# Human host proteins in the insoluble pellet of a donor fecal filtrate

Stool from a healthy donor was processed into a fecal filtrate, an intermediate in making bacteria-free filtrates for treating recurrent Clostridioides difficile infection. The material was resuspended in water and centrifuged, and the insoluble pellet was analysed. Only human host proteins are listed, although most of the protein in stool comes from gut microbes.

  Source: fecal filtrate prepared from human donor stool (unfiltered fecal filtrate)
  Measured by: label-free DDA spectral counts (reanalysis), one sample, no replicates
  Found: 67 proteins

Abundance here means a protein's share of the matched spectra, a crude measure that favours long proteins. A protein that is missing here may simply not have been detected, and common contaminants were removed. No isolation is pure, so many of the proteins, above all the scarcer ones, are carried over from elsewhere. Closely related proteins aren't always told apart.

1. FCGBP – IgGFc-binding protein	82000 ppm, annotated in: secreted
2. CELA3A – Chymotrypsin-like elastase family member 3A	73000 ppm
3. AMY2A – Pancreatic alpha-amylase	65000 ppm, annotated in: secreted and extracellular space
4. CTRC – Chymotrypsin-C	41000 ppm
5. PRSS1 – Serine protease 1	37000 ppm, annotated in: secreted and extracellular space
6. PNLIP – Pancreatic triacylglycerol lipase	33000 ppm, annotated in: secreted
7. IGHA1 – Immunoglobulin heavy constant alpha 1	33000 ppm, annotated in: secreted and cell membrane
8. IGKC – Immunoglobulin kappa constant	31000 ppm, annotated in: secreted and cell membrane
9. PIGR – Polymeric immunoglobulin receptor	29000 ppm, annotated in: cell membrane and secreted
10. CLCA1 – Calcium-activated chloride channel regulator 1	29000 ppm, annotated in: secreted and extracellular space
11. SERPINA1 – Alpha-1-antitrypsin	27000 ppm, annotated in: secreted and endoplasmic reticulum
12. CPA1 – Carboxypeptidase A1	27000 ppm, annotated in: secreted
13. CTRB2 – Chymotrypsinogen B2	23000 ppm, annotated in: secreted and extracellular space
14. GP2 – Pancreatic secretory granule membrane major glycoprotein GP2	23000 ppm, annotated in: zymogen granule membrane and secreted
15. PRSS2 – Trypsin-2	21000 ppm, annotated in: secreted and extracellular space
16. CUZD1 – CUB and zona pellucida-like domain-containing protein 1	18000 ppm, annotated in: zymogen granule membrane
17. GAPDH – Glyceraldehyde-3-phosphate dehydrogenase	17000 ppm, annotated in: cytoplasm and cytosol
18. MUC2 – Mucin-2	16000 ppm, annotated in: secreted
19. PLA2G1B – Phospholipase A2	15000 ppm, annotated in: secreted
20. LYZ – Lysozyme C	15000 ppm, annotated in: secreted
21. ITLN1 – Intelectin-1	15000 ppm, annotated in: cell membrane and secreted
22. DMBT1 – Scavenger receptor cysteine-rich domain-containing protein DMBT1	14000 ppm, annotated in: secreted
23. CLPS – Colipase	13000 ppm, annotated in: secreted
24. CELA2A – Chymotrypsin-like elastase family member 2A	13000 ppm, annotated in: secreted
25. IGHM – Immunoglobulin heavy constant mu	12000 ppm, annotated in: secreted and cell membrane
26. CPB1 – Carboxypeptidase B	12000 ppm, annotated in: secreted and zymogen granule lumen
27. CEACAM5 – Cell adhesion molecule CEACAM5	12000 ppm, annotated in: cell membrane and apical cell membrane
28. ALPI – Intestinal-type alkaline phosphatase	9800 ppm, annotated in: cell membrane
29. CELA3B – Chymotrypsin-like elastase family member 3B	9800 ppm
30. MME – Neprilysin	9800 ppm, annotated in: cell membrane
31. SMR3B – Submaxillary gland androgen-regulated protein 3B	9800 ppm, annotated in: secreted
32. P0DOX2 – Immunoglobulin alpha-2 heavy chain	9800 ppm, annotated in: secreted and cell membrane
33. XPNPEP2 – Xaa-Pro aminopeptidase 2	9800 ppm, annotated in: cell membrane
34. CDHR2 – Cadherin-related family member 2	9800 ppm, annotated in: apical cell membrane and cell projection
35. ASAH2 – Neutral ceramidase	8000 ppm, annotated in: cell membrane and membrane raft
36. CST4 – Cystatin-S	8000 ppm, annotated in: secreted
37. IGLC2 – Immunoglobulin lambda constant 2	8000 ppm, annotated in: secreted and cell membrane
38. JCHAIN – Immunoglobulin J chain	8000 ppm, annotated in: secreted
39. SERPINA3 – Alpha-1-antichymotrypsin	7100 ppm, annotated in: secreted
40. CPA2 – Carboxypeptidase A2	7100 ppm, annotated in: secreted
41. MUC5AC – Mucin-5AC	7100 ppm, annotated in: secreted
42. S100A9 – Protein S100-A9	7100 ppm, annotated in: secreted and cytoplasm
43. ITLN2 – Intelectin-2	7100 ppm, annotated in: secreted
44. LGALS4 – Galectin-4	6200 ppm
45. ZG16 – Zymogen granule membrane protein 16	6200 ppm, annotated in: secreted and extracellular space
46. ANPEP – Aminopeptidase N	6200 ppm, annotated in: cell membrane
47. AMY2B – Alpha-amylase 2B	5300 ppm, annotated in: secreted
48. MGAM – Maltase-glucoamylase	5300 ppm, annotated in: apical cell membrane
49. ATP5F1B – ATP synthase F(1) complex subunit beta, mitochondrial	5300 ppm, annotated in: mitochondrion
50. MEP1A – Meprin A subunit alpha	5300 ppm, annotated in: membrane
51. AZGP1 – Zinc-alpha-2-glycoprotein	5300 ppm, annotated in: secreted
52. TFF3 – Trefoil factor 3	4400 ppm, annotated in: secreted and extracellular space
53. PNLIPRP2 – Pancreatic lipase-related protein 2	4400 ppm, annotated in: secreted and zymogen granule membrane
54. CEL – Bile salt-activated lipase	4400 ppm, annotated in: secreted
55. ACTG1 – Actin, cytoplasmic 2	4400 ppm, annotated in: cytoplasm and cytoskeleton
56. CEACAM7 – Cell adhesion molecule CEACAM7	3600 ppm, annotated in: cell membrane and apical cell membrane
57. S100A8 – Protein S100-A8	3600 ppm, annotated in: secreted and cytoplasm
58. SERPINB1 – Leukocyte elastase inhibitor	3600 ppm, annotated in: secreted and cytoplasm
59. ANXA2 – Annexin A2	3600 ppm, annotated in: secreted and extracellular space
60. CST1 – Cystatin-SN	3600 ppm, annotated in: secreted
61. MEP1B – Meprin A subunit beta	3600 ppm, annotated in: cell membrane and secreted
62. UBA52 – Ubiquitin-ribosomal protein eL40 fusion protein	2700 ppm, annotated in: cytoplasm and nucleus
63. CEACAM1 – Cell adhesion molecule CEACAM1	2700 ppm, annotated in: cell membrane and lateral cell membrane
64. SLC26A3 – Chloride anion exchanger	2700 ppm, annotated in: apical cell membrane and membrane
65. DEFA3 – Neutrophil defensin 3	2700 ppm, annotated in: secreted
66. EEF1A1 – Elongation factor 1-alpha 1	2700 ppm, annotated in: cytoplasm and nucleus
67. TFF2 – Trefoil factor 2	2700 ppm, annotated in: secreted

Digestive enzymes secreted by the pancreas dominate, including elastase CELA3A, pancreatic amylase, chymotrypsin-C, trypsin and pancreatic lipase. Secretory immunoglobulin A components (IGHA1, IGKC, PIGR, JCHAIN) and goblet-cell mucus proteins such as FCGBP, CLCA1 and MUC2 are also prominent. Salivary proteins like cystatin-S and SMR3B probably come from swallowed saliva. Values are each protein's share of the human spectra, not absolute amounts.